**APZ42_032309 (Peptidylprolyl isomerase), Daphnia magna**

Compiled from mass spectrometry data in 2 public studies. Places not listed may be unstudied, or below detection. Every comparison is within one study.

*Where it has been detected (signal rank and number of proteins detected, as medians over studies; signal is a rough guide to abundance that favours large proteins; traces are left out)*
- gut  rank 1100 of 5000 (1 study)
- whole body  rank 1500 of 4400 (1 study)
- whole organism  rank 1500 of 2300 (1 study)